Gluconate 2-dehydrogenase gamma subunit (PP_3384), Pseudomonas putida

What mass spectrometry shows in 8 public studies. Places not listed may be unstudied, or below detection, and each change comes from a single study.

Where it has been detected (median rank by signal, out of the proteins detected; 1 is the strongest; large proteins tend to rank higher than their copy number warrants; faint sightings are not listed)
- cultured cells | #670 of 2000 (8 studies, middle half 630 to 880)

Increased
- CRISPRi PP_0814+PP_0815+PP_1506 vs control strain, in Pseudomonas putida KT2440 CRISPRi strains engineered for isoprenol production: 2.4-fold (n=3)

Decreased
- acetate vs glucose as carbon source, in Pseudomonas putida KT2440 wild-type strain cultures: quantified only in WT glucose (n=3)
- glucose with acetate vs glucose alone, in Pseudomonas putida KT2440 wild-type strain cultures: 1.7-fold (n=3)
- 48 h vs 8 h in deepwell plates, in Pseudomonas putida KT2440 engineered strain 2595: 1.6-fold (n=3)
- 24 h vs 8 h in tubes, in Pseudomonas putida KT2440 engineered strain 2595: 2.4-fold (n=3)
- 48 h vs 8 h in tubes, in Pseudomonas putida KT2440 engineered strain 2595: 3.1-fold (n=3)
- acetate vs glucose as sole carbon source, in rhamnolipid-producing Pseudomonas putida JAG1 (KT2440 derivative) cells grown in M9 mineral medium: quantified only in Glucose (n=5)